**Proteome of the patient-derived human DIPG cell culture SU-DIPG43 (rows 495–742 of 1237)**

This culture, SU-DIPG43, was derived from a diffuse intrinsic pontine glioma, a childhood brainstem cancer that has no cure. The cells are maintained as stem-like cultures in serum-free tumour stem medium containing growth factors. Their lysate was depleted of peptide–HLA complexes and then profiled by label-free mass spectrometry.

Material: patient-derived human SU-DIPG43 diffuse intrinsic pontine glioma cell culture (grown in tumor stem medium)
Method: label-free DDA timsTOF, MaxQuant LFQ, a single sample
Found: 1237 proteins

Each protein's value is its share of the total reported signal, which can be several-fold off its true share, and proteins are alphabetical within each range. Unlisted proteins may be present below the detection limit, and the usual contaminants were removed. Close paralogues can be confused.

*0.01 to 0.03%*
Aladin (AAAS) [Q9NRG9]; ATP-binding cassette sub-family F member 2 (ABCF2) [Q9UG63]; Lysophosphatidylserine lipase ABHD12 (ABHD12) [Q8N2K0]; Phosphatidylserine lipase ABHD16A (ABHD16A) [O95870]; Medium-chain specific acyl-CoA dehydrogenase, mitochondrial (ACADM) [P11310]; Aconitate hydratase, mitochondrial (ACO2) [Q99798]; Adhesion G-protein coupled receptor G1 (ADGRG1) [Q9Y653]; Adenylate kinase 4, mitochondrial (AK4) [P27144]; Aldehyde dehydrogenase, mitochondrial (ALDH2) [P05091]; Succinate-semialdehyde dehydrogenase, mitochondrial (ALDH5A1) [P51649]; 4-trimethylaminobutyraldehyde dehydrogenase (ALDH9A1) [P49189]; Annexin A6 (ANXA6) [P08133].
Adipocyte plasma membrane-associated protein (APMAP) [Q9HDC9]; AT-rich interactive domain-containing protein 1A (ARID1A) [O14497]; Actin-related protein 2/3 complex subunit 2 (ARPC2) [O15144]; cAMP-regulated phosphoprotein 19 (ARPP19) [P56211]; ATPase family AAA domain-containing protein 2 (ATAD2) [Q6PL18]; Sodium/potassium-transporting ATPase subunit beta-2 (ATP1B2) [P14415]; Sarcoplasmic/endoplasmic reticulum calcium ATPase 2 (ATP2A2) [P16615]; ATP synthase peripheral stalk subunit b, mitochondrial (ATP5PB) [P24539]; V-type proton ATPase subunit B, brain isoform (ATP6V1B2) [P21281]; Tyrosine-protein kinase receptor UFO (AXL) [P30530]; BPTF-associated chromatin complex component 1 (BACC1) [Q8IXM2]; Tyrosine-protein kinase BAZ1B (BAZ1B) [Q9UIG0].
BTB/POZ domain-containing protein 17 (BTBD17) [A6NE02]; Histone-arginine methyltransferase CARM1 (CARM1) [Q86X55]; T-complex protein 1 subunit delta (CCT4) [P50991]; Cell division control protein 42 homolog (CDC42) [P60953]; Serine/threonine-protein kinase MRCK alpha (CDC42BPA) [Q5VT25]; Cyclin-dependent kinase 1 (CDK1) [P06493]; Cyclin-dependent kinase 6 (CDK6) [Q00534]; CUGBP Elav-like family member 1 (CELF1) [Q92879]; Ceramide synthase 1 (CERS1) [P27544]; Chromosome alignment-maintaining phosphoprotein 1 (CHAMP1) [Q96JM3]; Calcium homeostasis endoplasmic reticulum protein (CHERP) [Q8IWX8]; Cytoskeleton-associated protein 5 (CKAP5) [Q14008].
N-acylneuraminate cytidylyltransferase (CMAS) [Q8NFW8]; Calponin-3 (CNN3) [Q15417]; 2',3'-cyclic-nucleotide 3'-phosphodiesterase (CNP) [P09543]; Procollagen galactosyltransferase 1 (COLGALT1) [Q8NBJ5]; Coronin-1C (CORO1C) [Q9ULV4]; Coactosin-like protein (COTL1) [Q14019]; Cytochrome c oxidase assembly protein COX20, mitochondrial (COX20) [Q5RI15]; Copine-3 (CPNE3) [O75131]; Carnitine O-palmitoyltransferase 1, liver isoform (CPT1A) [P50416]; C-terminal-binding protein 1 (CTBP1) [Q13363]; Catenin alpha-1 (CTNNA1) [P35221]; Beta-catenin-like protein 1 (CTNNBL1) [Q8WYA6].
Lanosterol 14-alpha demethylase (CYP51A1) [Q16850]; L-xylulose reductase (DCXR) [Q7Z4W1]; ATP-dependent RNA helicase DDX18 (DDX18) [Q9NVP1]; ATP-dependent RNA helicase DDX24 (DDX24) [Q9GZR7]; ATP-dependent RNA helicase DDX39A (DDX39A) [O00148]; ATP-dependent RNA helicase DDX50 (DDX50) [Q9BQ39]; ATP-dependent RNA helicase DHX15 (DHX15) [O43143]; H/ACA ribonucleoprotein complex subunit DKC1 (DKC1) [O60832]; Dihydrolipoyllysine-residue succinyltransferase component of 2-oxoglutarate dehydrogenase complex, mitochondrial (DLST) [P36957]; Deoxyribonuclease-2-alpha (DNASE2) [O00115]; Dihydropyrimidinase-related protein 5 (DPYSL5) [Q9BPU6]; Cytoplasmic dynein 1 heavy chain 1 (DYNC1H1) [Q14204].
Probable rRNA-processing protein EBP2 (EBNA1BP2) [Q99848]; Enoyl-CoA hydratase, mitochondrial (ECHS1) [P30084]; Enoyl-CoA delta isomerase 2 (ECI2) [O75521]; Enhancer of mRNA-decapping protein 4 (EDC4) [Q6P2E9]; Eukaryotic translation initiation factor 2 subunit 2 (EIF2S2) [P20042]; Eukaryotic translation initiation factor 3 subunit A (EIF3A) [Q14152]; Eukaryotic translation initiation factor 3 subunit D (EIF3D) [O15371]; Eukaryotic translation initiation factor 3 subunit I (EIF3I) [Q13347]; Eukaryotic initiation factor 4A-III (EIF4A3) [P38919]; Eukaryotic translation initiation factor 4E (EIF4E) [P06730]; Eukaryotic translation initiation factor 4 gamma 1 (EIF4G1) [Q04637]; Eukaryotic translation initiation factor 5A-1 (EIF5A/EIF5AL1) [P63241].
Epoxide hydrolase 1 (EPHX1) [P07099]; Bifunctional glutamate/proline--tRNA ligase (EPRS1) [P07814]; Eukaryotic peptide chain release factor subunit 1 (ETF1) [P62495]; Exosome complex component 10 (EXOSC10) [Q01780]; Protein FAM162A (FAM162A) [Q96A26]; Fibroblast growth factor 2 (FGF2) [P09038]; Fumarate hydratase, mitochondrial (FH) [P07954]; Pre-mRNA 3'-end-processing factor FIP1 (FIP1L1) [Q6UN15]; Forkhead box protein K1 (FOXK1) [P85037]; Fascin (FSCN1) [Q16658]; Far upstream element-binding protein 3 (FUBP3) [Q96I24]; Ras GTPase-activating protein-binding protein 1 (G3BP1) [Q13283].
Ras GTPase-activating protein-binding protein 2 (G3BP2) [Q9UN86]; Transcriptional repressor p66-beta (GATAD2B) [Q8WXI9]; Gamma-glutamyl hydrolase (GGH) [Q92820]; Glutaredoxin-3 (GLRX3) [O76003]; Vesicle transport protein GOT1B (GOLT1B) [Q9Y3E0]; G patch domain-containing protein 8 (GPATCH8) [Q9UKJ3]; Glycerol-3-phosphate dehydrogenase, mitochondrial (GPD2) [P43304]; Glucose-6-phosphate isomerase (GPI) [P06744]; General transcription factor 3C polypeptide 1 (GTF3C1) [Q12789]; Host cell factor 1 (HCFC1) [P51610]; Histone deacetylase 2 (HDAC2) [Q92769]; Protein HGH1 homolog (HGH1) [Q9BTY7].
Heterogeneous nuclear ribonucleoprotein A3 (HNRNPA3) [P51991]; Heterogeneous nuclear ribonucleoprotein F (HNRNPF) [P52597]; Heterogeneous nuclear ribonucleoprotein U-like protein 1 (HNRNPUL1) [Q9BUJ2]; Very-long-chain 3-oxoacyl-CoA reductase (HSD17B12) [Q53GQ0]; Putative heat shock protein HSP 90-beta 2 (HSP90AB2P) [Q58FF8]; Isocitrate dehydrogenase [NAD] subunit alpha, mitochondrial (IDH3A) [P50213]; Gamma-interferon-inducible protein 16 (IFI16) [Q16666]; Insulin-like growth factor 2 mRNA-binding protein 2 (IGF2BP2) [Q9Y6M1]; Insulin-like growth factor-binding protein 5 (IGFBP5) [P24593]; Lysine-specific histone demethylase 1A (KDM1A) [O60341]; Kinesin light chain 1 (KLC1) [Q07866]; Ragulator complex protein LAMTOR1 (LAMTOR1) [Q6IAA8].
DNA ligase 1 (LIG1) [P18858]; LIM domain and actin-binding protein 1 (LIMA1) [Q9UHB6]; Lon protease homolog, mitochondrial (LONP1) [P36776]; Lipoprotein lipase (LPL) [P06858]; Leucine-rich PPR motif-containing protein, mitochondrial (LRPPRC) [P42704]; Core histone macro-H2A.2 (MACROH2A2) [Q9P0M6]; Dual specificity mitogen-activated protein kinase kinase 1 (MAP2K1) [Q02750]; Mitogen-activated protein kinase 1 (MAPK1) [P28482]; DNA replication licensing factor MCM2 (MCM2) [P49736]; DNA replication licensing factor MCM6 (MCM6) [Q14566]; Mini-chromosome maintenance complex-binding protein (MCMBP) [Q9BTE3]; Mediator of DNA damage checkpoint protein 1 (MDC1) [Q14676].
Methylmalonyl-CoA mutase, mitochondrial (MMUT) [P22033]; Mannosyl-oligosaccharide glucosidase (MOGS) [Q13724]; Large ribosomal subunit protein uL11m (MRPL11) [Q9Y3B7]; Large ribosomal subunit protein bL19m (MRPL19) [P49406]; Large ribosomal subunit protein mL53 (MRPL53) [Q96EL3]; DNA mismatch repair protein Msh6 (MSH6) [P52701]; RNA-binding protein Musashi homolog 2 (MSI2) [Q96DH6]; ATP synthase F(0) complex subunit 8 (MT-ATP8) [P03928]; Mitochondrial carrier homolog 1 (MTCH1) [Q9NZJ7]; Asparagine--tRNA ligase, cytoplasmic (NARS1) [O43776]; NADH dehydrogenase [ubiquinone] 1 alpha subcomplex subunit 10, mitochondrial (NDUFA10) [O95299]; NADH dehydrogenase [ubiquinone] 1 beta subcomplex subunit 9 (NDUFB9) [Q9Y6M9].
NADH dehydrogenase [ubiquinone] iron-sulfur protein 3, mitochondrial (NDUFS3) [O75489]; NADH dehydrogenase [ubiquinone] flavoprotein 1, mitochondrial (NDUFV1) [P49821]; NAD(P) transhydrogenase, mitochondrial (NNT) [Q13423]; Nucleolar and coiled-body phosphoprotein 1 (NOLC1) [Q14978]; H/ACA ribonucleoprotein complex subunit 3 (NOP10) [Q9NPE3]; 28S rRNA (cytosine(4447)-C(5))-methyltransferase (NOP2) [P46087]; RNA-binding protein Nova-2 (NOVA2) [Q9UNW9]; NPC intracellular cholesterol transporter 1 (NPC1) [O15118]; Neuroplastin (NPTN) [Q9Y639]; Sterol-4-alpha-carboxylate 3-dehydrogenase, decarboxylating (NSDHL) [Q15738]; Nuclear ubiquitous casein and cyclin-dependent kinase substrate 1 (NUCKS1) [Q9H1E3]; Nuclear mitotic apparatus protein 1 (NUMA1) [Q14980].
Nuclear pore complex protein Nup133 (NUP133) [Q8WUM0]; Nuclear pore membrane glycoprotein 210 (NUP210) [Q8TEM1]; Nuclear pore complex protein Nup214 (NUP214) [P35658]; Nucleoporin NUP35 (NUP35) [Q8NFH5]; 2-oxoglutarate dehydrogenase complex component E1 (OGDH) [Q02218]; Dynamin-like GTPase OPA1, mitochondrial (OPA1) [O60313]; Ubiquitin thioesterase OTUB1 (OTUB1) [Q96FW1]; Succinyl-CoA:3-ketoacid coenzyme A transferase 1, mitochondrial (OXCT1) [P55809]; Proliferation-associated protein 2G4 (PA2G4) [Q9UQ80]; Polyadenylate-binding protein 2 (PABPN1) [Q86U42]; Bifunctional 3'-phosphoadenosine 5'-phosphosulfate synthase 1 (PAPSS1) [O43252]; Parkinson disease protein 7 (PARK7) [Q99497].
Protein-L-isoaspartate(D-aspartate) O-methyltransferase (PCMT1) [P22061]; Pyruvate dehydrogenase E1 component subunit alpha, somatic form, mitochondrial (PDHA1) [P08559]; 6-phosphogluconolactonase (PGLS) [O95336]; 14 kDa phosphohistidine phosphatase (PHPT1) [Q9NRX4]; Pogo transposable element with ZNF domain (POGZ) [Q7Z3K3]; DNA polymerase epsilon subunit 3 (POLE3) [Q9NRF9]; Serum paraoxonase/arylesterase 2 (PON2) [Q15165]; Inorganic pyrophosphatase 2, mitochondrial (PPA2) [Q9H2U2]; Peptidyl-prolyl cis-trans isomerase G (PPIG) [Q13427]; Serine/threonine-protein phosphatase PP1-alpha catalytic subunit (PPP1CA) [P62136]; Peroxiredoxin-4 (PRDX4) [Q13162]; DNA-dependent protein kinase catalytic subunit (PRKDC) [P78527].
Interferon-inducible double-stranded RNA-dependent protein kinase activator A (PRKRA) [O75569]; U4/U6 small nuclear ribonucleoprotein Prp4 (PRPF4) [O43172]; Ribose-phosphate pyrophosphokinase 1 (PRPS1) [P60891]; 26S proteasome regulatory subunit 10B (PSMC6) [P62333]; 26S proteasome non-ATPase regulatory subunit 3 (PSMD3) [O43242]; Pleiotrophin (PTN) [P21246]; Pyrroline-5-carboxylate reductase 2 (PYCR2) [Q96C36]; Ras-related protein Rab-1B (RAB1B) [Q9H0U4]; Ras-related protein Rab-6A (RAB6A) [P20340]; Ras-related C3 botulinum toxin substrate 3 (RAC3) [P60763]; Double-strand-break repair protein rad21 homolog (RAD21) [O60216]; Ran-binding protein 3 (RANBP3) [Q9H6Z4].
Regulator of chromosome condensation (RCC1) [P18754]; Retinol dehydrogenase 14 (RDH14) [Q9HBH5]; Replication protein A 70 kDa DNA-binding subunit (RPA1) [P27694]; Large ribosomal subunit protein eL31 (RPL31) [P62899]; Ribosomal protein uL30-like (RPL7L1) [Q6DKI1]; Large ribosomal subunit protein uL6 (RPL9) [P32969]; Dolichyl-diphosphooligosaccharide--protein glycosyltransferase subunit 2 (RPN2) [P04844]; Small ribosomal subunit protein eS12 (RPS12) [P25398]; Small ribosomal subunit protein uS11 (RPS14) [P62263]; Retrotransposon Gag-like protein 8C (RTL8C/RTL8B) [A6ZKI3]; Reticulon-3 (RTN3) [O95197]; RuvB-like 2 (RUVBL2) [Q9Y230].
Protein SCO1 homolog, mitochondrial (SCO1) [O75880]; Sterol carrier protein 2 (SCP2) [P22307]; Protein transport protein Sec23A (SEC23A) [Q15436]; Protein transport protein Sec61 subunit gamma (SEC61G) [P60059]; Septin-7 (SEPTIN7) [Q16181]; SERPINE1 mRNA-binding protein 1 (SERBP1) [Q8NC51]; Splicing factor 1 (SF1) [Q15637]; Splicing factor 3A subunit 1 (SF3A1) [Q15459]; Splicing factor 3A subunit 3 (SF3A3) [Q12874]; Sideroflexin-1 (SFXN1) [Q9H9B4]; Sideroflexin-3 (SFXN3) [Q9BWM7]; Solute carrier family 12 member 9 (SLC12A9) [Q9BXP2].
Excitatory amino acid transporter 1 (SLC1A3) [P43003]; Tricarboxylate transport protein, mitochondrial (SLC25A1) [P53007]; Electrogenic aspartate/glutamate antiporter SLC25A13, mitochondrial (SLC25A13) [Q9UJS0]; U5 small nuclear ribonucleoprotein 200 kDa helicase (SNRNP200) [O75643]; U5 small nuclear ribonucleoprotein 40 kDa protein (SNRNP40) [Q96DI7]; NHP2-like protein 1 (SNU13) [P55769]; Signal recognition particle 9 kDa protein (SRP9) [P49458]; Serrate RNA effector molecule homolog (SRRT) [Q9BXP5]; Serine/arginine-rich splicing factor 12 (SRSF12) [Q8WXF0]; FACT complex subunit SSRP1 (SSRP1) [Q08945]; Stomatin-like protein 2, mitochondrial (STOML2) [Q9UJZ1]; Succinate--CoA ligase [ADP/GDP-forming] subunit alpha, mitochondrial (SUCLG1) [P53597].
SURP and G-patch domain-containing protein 2 (SUGP2) [Q8IX01]; Surfeit locus protein 4 (SURF4) [O15260]; Synaptotagmin-11 (SYT11) [Q9BT88]; Tubulin-specific chaperone A (TBCA) [O75347]; Transducin beta-like protein 2 (TBL2) [Q9Y4P3]; T-complex protein 1 subunit alpha (TCP1) [P17987]; Transmembrane protein 201 (TMEM201) [Q5SNT2]; Transmembrane and ubiquitin-like domain-containing protein 1 (TMUB1) [Q9BVT8]; Transportin-1 (TNPO1) [Q92973]; Mitochondrial import receptor subunit TOM40 homolog (TOMM40) [O96008]; DNA topoisomerase 2-alpha (TOP2A) [P11388]; DNA topoisomerase 2-beta (TOP2B) [Q02880].
Targeting protein for Xklp2 (TPX2) [Q9ULW0]; Heat shock protein 75 kDa, mitochondrial (TRAP1) [Q12931]; Telomerase RNA component interacting RNase (TRIR) [Q9BQ61]; Tubulin beta-6 chain (TUBB6) [Q9BUF5]; Tubulin gamma-1 chain (TUBG1/TUBG2) [P23258]; Ubiquitin-conjugating enzyme E2 N (UBE2N) [P61088]; Cytochrome b-c1 complex subunit 7 (UQCRB) [P14927]; Cytochrome b-c1 complex subunit 8 (UQCRQ) [O14949]; Ubiquitin carboxyl-terminal hydrolase 7 (USP7) [Q93009]; Vesicle-associated membrane protein-associated protein A (VAPA) [Q9P0L0]; Vesicle-associated membrane protein-associated protein B/C (VAPB) [O95292]; Prefoldin subunit 3 (VBP1) [P61758].
Vacuolar protein sorting-associated protein VTA1 homolog (VTA1) [Q9NP79]; WD repeat-containing protein 1 (WDR1) [O75083]; 5'-3' exoribonuclease 2 (XRN2) [Q9H0D6]; Y-box-binding protein 1 (YBX1) [P67809]; 14-3-3 protein beta/alpha (YWHAB) [P31946]; 14-3-3 protein theta (YWHAQ) [P27348]; Zinc finger CCCH domain-containing protein 14 (ZC3H14) [Q6PJT7]; Zinc finger protein 512B (ZNF512B) [Q96KM6].